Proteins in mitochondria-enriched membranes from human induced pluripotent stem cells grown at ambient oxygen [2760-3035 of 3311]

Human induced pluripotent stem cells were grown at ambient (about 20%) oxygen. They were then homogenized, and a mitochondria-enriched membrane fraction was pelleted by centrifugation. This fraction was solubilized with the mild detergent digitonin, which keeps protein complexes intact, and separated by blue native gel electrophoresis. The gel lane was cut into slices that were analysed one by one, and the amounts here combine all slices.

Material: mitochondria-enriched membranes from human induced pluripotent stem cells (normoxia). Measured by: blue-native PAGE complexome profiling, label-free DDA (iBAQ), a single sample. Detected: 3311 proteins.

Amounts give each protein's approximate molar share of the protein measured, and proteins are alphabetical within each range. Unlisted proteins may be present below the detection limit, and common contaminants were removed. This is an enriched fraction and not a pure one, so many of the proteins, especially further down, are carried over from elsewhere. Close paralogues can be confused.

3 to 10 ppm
ABCC5 (ATP-binding cassette sub-family C member 5) [O15440]: usual location: basolateral cell membrane and Golgi; ABCD1 (ATP-binding cassette sub-family D member 1) [P33897]: usual location: peroxisome and mitochondrion; ACAD11 (Acyl-CoA dehydrogenase family member 11) [Q709F0]: usual location: peroxisome and mitochondrion; ACO1 (Cytoplasmic aconitate hydratase) [P21399]: usual location: cytoplasm and cytosol; ACP2 (Lysosomal acid phosphatase) [P11117]: usual location: lysosome; ACSF3 (Malonate--CoA ligase ACSF3, mitochondrial) [Q4G176]: usual location: mitochondrion; ADD1 (Alpha-adducin) [P35611]: usual location: cytoplasm and cytoskeleton; ALG12 (Dol-P-Man:Man(7)GlcNAc(2)-PP-Dol alpha-1,6-mannosyltransferase) [Q9BV10]: usual location: endoplasmic reticulum; ALG9 (Alpha-1,2-mannosyltransferase ALG9) [Q9H6U8]: usual location: endoplasmic reticulum; ANKFY1 (Rabankyrin-5) [Q9P2R3]: usual location: cytoplasm and endosome membrane; ANKRD18B (Ankyrin repeat domain-containing protein 18B) [A2A2Z9]; ANKRD40 (Ankyrin repeat domain-containing protein 40) [Q6AI12]; AQR (RNA helicase aquarius) [O60306]: usual location: nucleus and nucleoplasm; ARFGEF1 (Brefeldin A-inhibited guanine nucleotide-exchange protein 1) [Q9Y6D6]: usual location: cytoplasm and perinuclear region; ARG1 (Arginase-1) [P05089]: usual location: cytoplasm and cytoplasmic granule; ARMT1 (Damage-control phosphatase ARMT1) [Q9H993]; ARPC1B (Actin-related protein 2/3 complex subunit 1B) [O15143]: usual location: cytoplasm and cytoskeleton; ATF6 (Cyclic AMP-dependent transcription factor ATF-6 alpha) [P18850]: usual location: endoplasmic reticulum and Golgi.
ATP11B (Phospholipid-transporting ATPase IF) [Q9Y2G3]: usual location: recycling endosome membrane and early endosome; ATP13A3 (Polyamine-transporting ATPase 13A3) [Q9H7F0]: usual location: recycling endosome membrane and early endosome membrane; ATP23 (Mitochondrial inner membrane protease ATP23 homolog) [Q9Y6H3]; ATP2B4 (Plasma membrane calcium-transporting ATPase 4) [P23634]: usual location: cell membrane and cell projection; ATP6V0D2 (V-type proton ATPase subunit d 2) [Q8N8Y2]; ATRN (Attractin) [O75882]: usual location: cell membrane and secreted; ATXN2L (Ataxin-2-like protein) [Q8WWM7]: usual location: membrane and cytoplasm; AXDND1 (Axonemal dynein light chain domain-containing protein 1) [Q5T1B0]: usual location: cytoplasm; B3GALT5 (Beta-1,3-galactosyltransferase 5) [Q9Y2C3]: usual location: Golgi; BCCIP (BRCA2 and CDKN1A-interacting protein) [Q9P287]: usual location: nucleus and cytoplasm; BSDC1 (BSD domain-containing protein 1) [Q9NW68]; CACHD1 (VWFA and cache domain-containing protein 1) [Q5VU97]: usual location: membrane; CARD10 (Caspase recruitment domain-containing protein 10) [Q9BWT7]: usual location: cytoplasm; CARHSP1 (Calcium-regulated heat-stable protein 1) [Q9Y2V2]: usual location: cytoplasm and p-body; CCAR1 (Cell division cycle and apoptosis regulator protein 1) [Q8IX12]: usual location: cytoplasm and perinuclear region; CCNB1 (G2/mitotic-specific cyclin-B1) [P14635]: usual location: cytoplasm and nucleus; CD55 (Complement decay-accelerating factor) [P08174]: usual location: cell membrane and secreted; CDCP1 (CUB domain-containing protein 1) [Q9H5V8]: usual location: cell membrane and secreted.
CDH3 (Cadherin-3) [P22223]: usual location: cell membrane; CDK2AP1/CDK2AP2 (Cyclin-dependent kinase 2-associated protein 1) [O14519]: usual location: nucleus and chromosome; CDKAL1 (Threonylcarbamoyladenosine tRNA methylthiotransferase) [Q5VV42]: usual location: endoplasmic reticulum; CHM (Rab proteins geranylgeranyltransferase component A 1) [P24386]: usual location: cytoplasm and cytosol; CHPF (Chondroitin sulfate synthase 2) [Q8IZ52]: usual location: Golgi and cytoplasm; CIAO1 (Probable cytosolic iron-sulfur protein assembly protein CIAO1) [O76071]: usual location: cytoplasm; CKAP5 (Cytoskeleton-associated protein 5) [Q14008]: usual location: cytoplasm and cytoskeleton; CKS1B (Cyclin-dependent kinases regulatory subunit 1) [P61024]; CLUH (Clustered mitochondria protein homolog) [O75153]: usual location: cytoplasm and cytoplasmic granule; CNOT1 (CCR4-NOT transcription complex subunit 1) [A5YKK6]: usual location: cytoplasm and p-body; COG5 (Conserved oligomeric Golgi complex subunit 5) [Q9UP83]: usual location: cytoplasm and cytosol; COG7 (Conserved oligomeric Golgi complex subunit 7) [P83436]: usual location: Golgi; COQ4 (Ubiquinone biosynthesis protein COQ4 homolog, mitochondrial) [Q9Y3A0]: usual location: mitochondrion; CRKL (Crk-like protein) [P46109]; CTH (Cystathionine gamma-lyase) [P32929]: usual location: cytoplasm; CTNNAL1 (Alpha-catulin) [Q9UBT7]: usual location: cytoplasm and cytoskeleton; CUL3 (Cullin-3) [Q13618]: usual location: nucleus and Golgi; CUL4B (Cullin-4B) [Q13620]: usual location: cytoplasm and nucleus.
D2HGDH (D-2-hydroxyglutarate dehydrogenase, mitochondrial) [Q8N465]: usual location: mitochondrion; DDX18 (ATP-dependent RNA helicase DDX18) [Q9NVP1]: usual location: nucleus and nucleolus; DDX47 (Probable ATP-dependent RNA helicase DDX47) [Q9H0S4]: usual location: nucleus and nucleolus; DHX29 (ATP-dependent RNA helicase DHX29) [Q7Z478]: usual location: cytoplasm; DIAPH1 (Protein diaphanous homolog 1) [O60610]: usual location: cell membrane and cell projection; DLG1 (Disks large homolog 1) [Q12959]: usual location: cell membrane and basolateral cell membrane; DNAH5 (Dynein axonemal heavy chain 5) [Q8TE73]: usual location: cytoplasm and cytoskeleton; DNMT1 (DNA (cytosine-5)-methyltransferase 1) [P26358]: usual location: nucleus; DPY19L1 (Dpy-19 like C-mannosyltransferase 1) [A0A1B0GW05]; EBNA1BP2 (Probable rRNA-processing protein EBP2) [Q99848]: usual location: nucleus and nucleolus; EDC4 (Enhancer of mRNA-decapping protein 4) [Q6P2E9]: usual location: cytoplasm and p-body; EIF2AK2 (Interferon-induced, double-stranded RNA-activated protein kinase) [P19525]: usual location: cytoplasm and nucleus; EIF5B (Eukaryotic translation initiation factor 5B) [O60841]: usual location: cytoplasm; EIPR1 (EARP and GARP complex-interacting protein 1) [Q53HC9]: usual location: Golgi; ELAPOR2 (Endosome/lysosome-associated apoptosis and autophagy regulator family member 2) [A8MWY0]: usual location: cell membrane; ELOVL6 (Very long chain fatty acid elongase 6) [Q9H5J4]: usual location: endoplasmic reticulum; ERAP1 (Endoplasmic reticulum aminopeptidase 1) [Q9NZ08]: usual location: endoplasmic reticulum; ESRP1 (Epithelial splicing regulatory protein 1) [Q6NXG1]: usual location: nucleus.
FAS (Tumor necrosis factor receptor superfamily member 6) [P25445]: usual location: cell membrane and membrane raft; FASTKD3 (FAST kinase domain-containing protein 3, mitochondrial) [Q14CZ7]: usual location: mitochondrion; FLOT1 (Flotillin-1) [O75955]: usual location: cell membrane and endosome; FNDC3A (Fibronectin type-III domain-containing protein 3A) [Q9Y2H6]: usual location: Golgi; FNDC3B (Fibronectin type III domain-containing protein 3B) [Q53EP0]: usual location: membrane; FUBP3 (Far upstream element-binding protein 3) [Q96I24]: usual location: nucleus; FYCO1 (FYVE and coiled-coil domain-containing protein 1) [Q9BQS8]: usual location: cytoplasmic vesicle and autophagosome; GAA (Lysosomal alpha-glucosidase) [P10253]: usual location: lysosome; GALK1 (Galactokinase) [P51570]; GBA1 (Lysosomal acid glucosylceramidase) [P04062]: usual location: lysosome; GBF1 (Golgi-specific brefeldin A-resistance guanine nucleotide exchange factor 1) [Q92538]: usual location: Golgi and endoplasmic reticulum; GCA (Grancalcin) [P28676]: usual location: cytoplasm and cytoplasmic granule membrane; GCC1 (GRIP and coiled-coil domain-containing protein 1) [Q96CN9]: usual location: cytoplasm and Golgi; GGT7 (Glutathione hydrolase 7) [Q9UJ14]: usual location: membrane; GIGYF2 (GRB10-interacting GYF protein 2) [Q6Y7W6]; GIPC1 (PDZ domain-containing protein GIPC1) [O14908]: usual location: cytoplasm and membrane; GLA (Alpha-galactosidase A) [P06280]: usual location: lysosome; GMDS (GDP-mannose 4,6 dehydratase) [O60547].
GMPR2 (GMP reductase 2) [Q9P2T1]; GOPC (Golgi-associated PDZ and coiled-coil motif-containing protein) [Q9HD26]: usual location: cytoplasm and Golgi; GRAMD1A (Protein Aster-A) [Q96CP6]: usual location: endoplasmic reticulum and cell membrane; GSPT2 (Eukaryotic peptide chain release factor GTP-binding subunit ERF3B) [Q8IYD1]: usual location: cytoplasm; GSS (Glutathione synthetase) [P48637]; GTPBP6 (Putative GTP-binding protein 6) [O43824]; GUF1 (Translation factor GUF1, mitochondrial) [Q8N442]: usual location: mitochondrion; GUK1 (Guanylate kinase) [Q16774]: usual location: photoreceptor inner segment and cytoplasm; HAT1 (Histone acetyltransferase type B catalytic subunit) [O14929]: usual location: nucleus and mitochondrion; HIP1 (Huntingtin-interacting protein 1) [O00291]: usual location: cytoplasm and nucleus; HMGCR (3-hydroxy-3-methylglutaryl-coenzyme A reductase) [P04035]: usual location: endoplasmic reticulum and peroxisome; HNRNPUL1 (Heterogeneous nuclear ribonucleoprotein U-like protein 1) [Q9BUJ2]: usual location: nucleus; HNRNPUL2 (Heterogeneous nuclear ribonucleoprotein U-like protein 2) [Q1KMD3]: usual location: nucleus; HPF1 (Histone PARylation factor 1) [Q9NWY4]: usual location: chromosome and nucleus; HSP90AB4P (Putative heat shock protein HSP 90-beta 4) [Q58FF6]: usual location: cytoplasm; HSPA2 (Heat shock-related 70 kDa protein 2) [P54652]: usual location: cytoplasm and cytoskeleton; IFT27 (Intraflagellar transport protein 27 homolog) [Q9BW83]: usual location: cell projection and cilium; INPP5F (Inositol polyphosphate-5-phosphatase F) [A0A0J9YY79].
INSR (Insulin receptor) [P06213]: usual location: cell membrane and late endosome; IQGAP2 (Ras GTPase-activating-like protein IQGAP2) [Q13576]; IRF3 (Interferon regulatory factor 3) [Q14653]: usual location: cytoplasm and nucleus; ITGA1 (Integrin alpha-1) [P56199]: usual location: membrane; ITGA7 (Integrin alpha-7) [Q13683]: usual location: membrane; ITPR2 (Inositol 1,4,5-trisphosphate-gated calcium channel ITPR2) [Q14571]: usual location: endoplasmic reticulum and cytoplasmic vesicle; JAM2 (Junctional adhesion molecule B) [P57087]: usual location: cell membrane and cell junction; KDM1A (Lysine demethylase 1A) [A0A8I5QJR3]; KEAP1 (Kelch-like ECH-associated protein 1) [Q14145]: usual location: cytoplasm and nucleus; KIDINS220 (Kinase D interacting substrate 220) [A0A8I5KTG3]; KIF2A (Kinesin-like protein KIF2A) [O00139]: usual location: cytoplasm and cytoskeleton; KPNA6/KPNA5 (Importin subunit alpha-7) [O60684]; LAMA1 (Laminin subunit alpha-1) [P25391]: usual location: secreted and extracellular space; LANCL2 (LanC-like protein 2) [Q9NS86]: usual location: nucleus and cytoplasm; LCK (Tyrosine-protein kinase Lck) [P06239]: usual location: cell membrane and cytoplasm; LDHD (Probable D-lactate dehydrogenase, mitochondrial) [Q86WU2]: usual location: mitochondrion; LIAS (Lipoyl synthase, mitochondrial) [O43766]: usual location: mitochondrion; LIG1 (DNA ligase 1) [P18858]: usual location: nucleus.
LIMD2 (LIM domain-containing protein 2) [Q9BT23]: usual location: cytoplasm and nucleus; LNPEP (Leucyl-cystinyl aminopeptidase) [Q9UIQ6]: usual location: cell membrane and secreted; LRBA (Lipopolysaccharide-responsive and beige-like anchor protein) [P50851]: usual location: cell membrane and endoplasmic reticulum; LRRC40 (Leucine-rich repeat-containing protein 40) [Q9H9A6]; LSM12 (Protein LSM12) [Q3MHD2]: usual location: cytoplasm; LSM14A (Protein LSM14 homolog A) [Q8ND56]: usual location: cytoplasm and p-body; MAD1L1 (Mitotic spindle assembly checkpoint protein MAD1) [Q9Y6D9]: usual location: nucleus and chromosome; MAD2L2 (Mitotic spindle assembly checkpoint protein MAD2B) [Q9UI95]: usual location: nucleus and cytoplasm; MANF (Mesencephalic astrocyte-derived neurotrophic factor) [P55145]: usual location: secreted and endoplasmic reticulum; MAPK7 (Mitogen-activated protein kinase 7) [Q13164]: usual location: cytoplasm and nucleus; MCMBP (Mini-chromosome maintenance complex-binding protein) [Q9BTE3]: usual location: nucleus; MDN1 (Midasin) [Q9NU22]: usual location: nucleus and nucleolus; MFSD5 (Molybdate-anion transporter) [Q6N075]: usual location: cell membrane; MFSD8 (Major facilitator superfamily domain-containing protein 8) [Q8NHS3]: usual location: endosome membrane and lysosome; MFSD9 (Major facilitator superfamily domain-containing protein 9) [Q8NBP5]: usual location: membrane; MGRN1/RNF157 (E3 ubiquitin-protein ligase MGRN1) [O60291]: usual location: early endosome and cytoplasm; MMS19 (MMS19 nucleotide excision repair protein homolog) [Q96T76]: usual location: nucleus and cytoplasm; MPP2 (MAGUK p55 subfamily member 2) [Q14168]: usual location: cytoplasm and cytoskeleton.
MRI1 (Methylthioribose-1-phosphate isomerase) [Q9BV20]: usual location: nucleus and cytoplasm; MTA1 (Metastasis-associated protein MTA1) [Q13330]: usual location: nucleus and cytoplasm; MTREX (Exosome RNA helicase MTR4) [P42285]: usual location: nucleus and nucleoplasm; MVD (Diphosphomevalonate decarboxylase) [P53602]: usual location: cytoplasm; NAGA (Alpha-N-acetylgalactosaminidase) [P17050]: usual location: lysosome; NAMPT (Nicotinamide phosphoribosyltransferase) [P43490]: usual location: nucleus and cytoplasm; NCAM1 (Neural cell adhesion molecule 1) [P13591]: usual location: cell membrane and secreted; NCAPD2 (Condensin complex subunit 1) [Q15021]: usual location: nucleus and cytoplasm; NDUFAF5 (Arginine-hydroxylase NDUFAF5, mitochondrial) [Q5TEU4]: usual location: mitochondrion; NDUFAF6 (NADH dehydrogenase (ubiquinone) complex I, assembly factor 6) [Q330K2]: usual location: mitochondrion and cytoplasm; NGFR (Tumor necrosis factor receptor superfamily member 16) [P08138]: usual location: cell membrane and cytoplasm; NGLY1 (Peptide-N(4)-(N-acetyl-beta-glucosaminyl)asparagine amidase) [Q96IV0]: usual location: cytoplasm; NHERF2 (Na(+)/H(+) exchange regulatory cofactor NHE-RF2) [Q15599]: usual location: endomembrane system and nucleus; NLE1 (Notchless protein homolog 1) [Q9NVX2]: usual location: nucleus and nucleolus; NMT1 (Glycylpeptide N-tetradecanoyltransferase 1) [P30419]: usual location: cytoplasm and cytosol; NOP2 (28S rRNA (cytosine(4447)-C(5))-methyltransferase) [P46087]: usual location: nucleus and nucleolus; NRDC (Nardilysin) [O43847]: usual location: mitochondrion and cell projection; NSUN5 (28S rRNA (cytosine-C(5))-methyltransferase) [Q96P11]: usual location: nucleus and nucleolus.
NUF2 (Kinetochore protein Nuf2) [Q9BZD4]: usual location: nucleus and chromosome; NUFIP2 (FMR1-interacting protein NUFIP2) [Q7Z417]: usual location: nucleus and cytoplasm; NUP54 (Nucleoporin p54) [Q7Z3B4]: usual location: nucleus and nuclear pore complex; OGT (UDP-N-acetylglucosamine--peptide N-acetylglucosaminyltransferase 110 kDa subunit) [O15294]: usual location: nucleus and cytoplasm; OSBPL1A (Oxysterol-binding protein-related protein 1) [Q9BXW6]: usual location: late endosome; P2RX4 (P2X purinoceptor 4) [Q99571]: usual location: cell membrane and lysosome; PAK1/PAK3 (Serine/threonine-protein kinase PAK 1) [Q13153]: usual location: cytoplasm and cell junction; PAK4 (Serine/threonine-protein kinase PAK 4) [O96013]: usual location: cytoplasm; PARVA (Alpha-parvin) [Q9NVD7]: usual location: cell junction and focal adhesion; PDAP1 (28 kDa heat- and acid-stable phosphoprotein) [Q13442]; PDLIM2 (PDZ and LIM domain protein 2) [Q96JY6]: usual location: cytoplasm and nucleus; PDSS2 (All trans-polyprenyl-diphosphate synthase PDSS2) [Q86YH6]: usual location: mitochondrion; PDXDC1 (Pyridoxal-dependent decarboxylase domain-containing protein 1) [Q6P996]; PDXK (Pyridoxal kinase) [O00764]: usual location: cytoplasm and cytosol; PELO (Protein pelota homolog) [Q9BRX2]: usual location: cytoplasm; PES1 (Pescadillo homolog) [O00541]: usual location: nucleus and nucleolus; PEX10 (Peroxisome biogenesis factor 10) [O60683]: usual location: peroxisome; PEX19 (Peroxisomal biogenesis factor 19) [P40855]: usual location: cytoplasm and peroxisome.
PIP4P1 (Type 1 phosphatidylinositol 4,5-bisphosphate 4-phosphatase) [Q86T03]: usual location: late endosome membrane and lysosome; PLCD1 (1-phosphatidylinositol 4,5-bisphosphate phosphodiesterase delta-1) [P51178]; PLXNB1 (Plexin-B1) [O43157]: usual location: cell membrane and secreted; PNN (Pinin) [Q9H307]: usual location: nucleus and cell junction; PNPLA6 (Patatin-like phospholipase domain-containing protein 6) [Q8IY17]: usual location: endoplasmic reticulum; POGLUT3 (Protein O-glucosyltransferase 3) [Q7Z4H8]: usual location: endoplasmic reticulum; POGZ (Pogo transposable element with ZNF domain) [Q7Z3K3]: usual location: nucleus and chromosome; PPM1A (Protein phosphatase 1A) [P35813]: usual location: nucleus and cytoplasm; PPP4R1 (Serine/threonine-protein phosphatase 4 regulatory subunit 1) [Q8TF05]; PPP6C (Serine/threonine-protein phosphatase 6 catalytic subunit) [O00743]: usual location: mitochondrion and cytoplasm; PRKCA/PRKCB (Protein kinase C alpha type) [P17252]: usual location: cytoplasm and cell membrane; PROCR (Endothelial protein C receptor) [Q9UNN8]: usual location: membrane; PRPF8 (Pre-mRNA-processing-splicing factor 8) [Q6P2Q9]: usual location: nucleus; PSMD5 (26S proteasome non-ATPase regulatory subunit 5) [Q16401]; PTPA (Serine/threonine-protein phosphatase 2A activator) [Q15257]: usual location: cytoplasm and nucleus; PTPN11 (Tyrosine-protein phosphatase non-receptor type 11) [Q06124]: usual location: cytoplasm and nucleus; PTPRJ (Receptor-type tyrosine-protein phosphatase eta) [Q12913]: usual location: cell membrane and cell projection; PTPRK (Receptor-type tyrosine-protein phosphatase kappa) [Q15262]: usual location: cell junction and adherens junction.
PYM1 (Partner of Y14 and mago) [Q9BRP8]: usual location: cytoplasm and nucleus; RAB12 (Ras-related protein Rab-12) [Q6IQ22]: usual location: recycling endosome membrane and lysosome; RAB29 (Ras-related protein Rab-7L1) [O14966]: usual location: cell membrane and cytoplasm; RAB3GAP1 (Rab3 GTPase-activating protein catalytic subunit) [Q15042]: usual location: cytoplasm and endoplasmic reticulum; RAB4B (Ras-related protein Rab-4B) [P61018]: usual location: cell membrane and early endosome membrane; RANBP2 (E3 SUMO-protein ligase RanBP2) [P49792]: usual location: nucleus and nuclear pore complex; RBM27 (RNA-binding protein 27) [Q9P2N5]: usual location: cytoplasm and nucleus; RCN3 (Reticulocalbin-3) [Q96D15]: usual location: endoplasmic reticulum; RFC2 (Replication factor C subunit 2) [P35250]: usual location: nucleus; RIF1 (Telomere-associated protein RIF1) [Q5UIP0]: usual location: nucleus and chromosome; RINT1 (RAD50-interacting protein 1) [Q6NUQ1]: usual location: cytoplasm and endoplasmic reticulum; RNF214 (RING finger protein 214) [Q8ND24]; RNFT2 (E3 ubiquitin-protein ligase RNFT2) [Q96EX2]: usual location: membrane; RRS1 (Ribosome biogenesis regulatory protein homolog) [Q15050]: usual location: nucleus and nucleolus; RUFY1 (RUN and FYVE domain-containing protein 1) [Q96T51]: usual location: early endosome membrane; S100A9 (Protein S100-A9) [P06702]: usual location: secreted and cytoplasm; SALL4 (Sal-like protein 4) [Q9UJQ4]: usual location: cytoplasm and nucleus; SCAP (Sterol regulatory element-binding protein cleavage-activating protein) [Q12770]: usual location: endoplasmic reticulum and Golgi.
SCFD2 (Sec1 family domain-containing protein 2) [Q8WU76]; SCRN1 (Secernin-1) [Q12765]: usual location: cytoplasm; SDE2 (Splicing regulator SDE2) [Q6IQ49]: usual location: nucleus and cytoplasm; SEMA4B (Semaphorin-4B) [Q9NPR2]: usual location: membrane; SEPTIN6 (Septin-6) [Q14141]: usual location: cytoplasm and cytoskeleton; SF3A2 (Splicing factor 3A subunit 2) [Q15428]: usual location: nucleus; SHMT1 (Serine hydroxymethyltransferase, cytosolic) [P34896]: usual location: cytoplasm; SIRT3 (NAD-dependent protein deacetylase sirtuin-3, mitochondrial) [Q9NTG7]: usual location: mitochondrion; SKIC8 (Superkiller complex protein 8) [Q9GZS3]: usual location: nucleus and cytoplasm; SLC12A9 (Solute carrier family 12 member 9) [Q9BXP2]: usual location: cell membrane and lysosome; SLC26A6 (Solute carrier family 26 member 6) [Q9BXS9]: usual location: cell membrane and apical cell membrane; SLC2A13 (Proton myo-inositol cotransporter) [Q96QE2]: usual location: cell membrane; SLC35A3 (UDP-N-acetylglucosamine transporter) [Q9Y2D2]: usual location: Golgi; SLC35A5 (UDP-sugar transporter protein SLC35A5) [Q9BS91]: usual location: Golgi; SLC37A3 (Sugar phosphate exchanger 3) [Q8NCC5]: usual location: endoplasmic reticulum and lysosome; SLC6A8 (Sodium- and chloride-dependent creatine transporter 1) [P48029]: usual location: cell membrane and apical cell membrane; SLC9A7 (Sodium/hydrogen exchanger 7) [Q96T83]: usual location: Golgi and recycling endosome membrane; SLTM (SAFB-like transcription modulator) [Q9NWH9]: usual location: nucleus.
SMARCA5 (SWI/SNF-related matrix-associated actin-dependent regulator of chromatin subfamily A member 5) [O60264]: usual location: nucleus and chromosome; SMARCC1 (SWI/SNF complex subunit SMARCC1) [Q92922]: usual location: nucleus and cytoplasm; SMC3 (Structural maintenance of chromosomes protein 3) [Q9UQE7]: usual location: nucleus and chromosome; SMC4 (Structural maintenance of chromosomes protein 4) [Q9NTJ3]: usual location: nucleus and cytoplasm; SNRNP200 (U5 small nuclear ribonucleoprotein 200 kDa helicase) [O75643]: usual location: nucleus; SNX6 (Sorting nexin-6) [Q9UNH7]: usual location: early endosome and early endosome membrane; SORD (Sorbitol dehydrogenase) [Q00796]: usual location: mitochondrion and cell projection; SPR (Sepiapterin reductase) [P35270]: usual location: cytoplasm; STAM (Signal transducing adapter molecule 1) [Q92783]: usual location: cytoplasm and early endosome membrane; STRBP (Spermatid perinuclear RNA-binding protein) [Q96SI9]: usual location: cytoplasm; STRN4 (Striatin-4) [Q9NRL3]: usual location: cytoplasm; STUB1 (E3 ubiquitin-protein ligase CHIP) [Q9UNE7]: usual location: cytoplasm and nucleus; SYAP1 (Synapse-associated protein 1) [Q96A49]: usual location: cytoplasm and perinuclear region; TCIRG1 (V-type proton ATPase 116 kDa subunit a 3) [Q13488]: usual location: membrane; THOP1 (Thimet oligopeptidase) [P52888]: usual location: cytoplasm; THYN1 (Thymocyte nuclear protein 1) [Q9P016]: usual location: nucleus; TMX4 (Thioredoxin-related transmembrane protein 4) [Q9H1E5]: usual location: nucleus and endoplasmic reticulum; TNKS1BP1 (182 kDa tankyrase-1-binding protein) [Q9C0C2]: usual location: nucleus and cytoplasm.
TNRC6B (Trinucleotide repeat-containing gene 6B protein) [Q9UPQ9]: usual location: cytoplasm and p-body; TPCN2 (Two pore channel protein 2) [Q8NHX9]: usual location: late endosome membrane and lysosome; TRAPPC5 (Trafficking protein particle complex subunit 5) [Q8IUR0]: usual location: Golgi and endoplasmic reticulum; TRIAP1 (TP53-regulated inhibitor of apoptosis 1) [O43715]: usual location: mitochondrion; TRIM24 (Transcription intermediary factor 1-alpha) [O15164]: usual location: nucleus and cytoplasm; TRIT1 (tRNA dimethylallyltransferase) [Q9H3H1]: usual location: mitochondrion and cytoplasm; TRMT1 (tRNA (guanine(26)-N(2))-dimethyltransferase) [Q9NXH9]: usual location: mitochondrion and nucleus; TRMT11 (tRNA (guanine(10)-N(2))-methyltransferase TRMT11) [Q7Z4G4]: usual location: cytoplasm; TTC9 (Tetratricopeptide repeat protein 9A) [Q92623]; TTLL11 (Tubulin polyglutamylase TTLL11) [Q8NHH1]: usual location: cytoplasm and cytoskeleton; TUBGCP2 (Gamma-tubulin complex component 2) [Q9BSJ2]: usual location: cytoplasm and cytoskeleton; TXNDC12 (Thioredoxin domain-containing protein 12) [O95881]: usual location: endoplasmic reticulum; UBA3 (NEDD8-activating enzyme E1 catalytic subunit) [Q8TBC4]; UBE2Z (Ubiquitin-conjugating enzyme E2 Z) [Q9H832]: usual location: cytoplasm and nucleus; UBXN6 (UBX domain-containing protein 6) [Q9BZV1]: usual location: cytoplasm and cytosol; UCK2 (Uridine-cytidine kinase 2) [Q9BZX2]; UGGT2 (UDP-glucose:glycoprotein glucosyltransferase 2) [Q9NYU1]: usual location: endoplasmic reticulum; UGT3A2 (UDP-glucuronosyltransferase 3A2) [Q3SY77]: usual location: membrane.
VCAN (Versican core protein) [P13611]: usual location: secreted and extracellular space; VPS13A (Intermembrane lipid transfer protein VPS13A) [Q96RL7]: usual location: mitochondrion and endoplasmic reticulum; VPS45 (Vacuolar protein sorting-associated protein 45) [Q9NRW7]: usual location: Golgi and endosome membrane; WDR48 (WD repeat-containing protein 48) [Q8TAF3]: usual location: nucleus and cytoplasm; WDR77 (Methylosome protein WDR77) [Q9BQA1]: usual location: nucleus and cytoplasm; XPO5 (Exportin-5) [Q9HAV4]: usual location: nucleus and cytoplasm.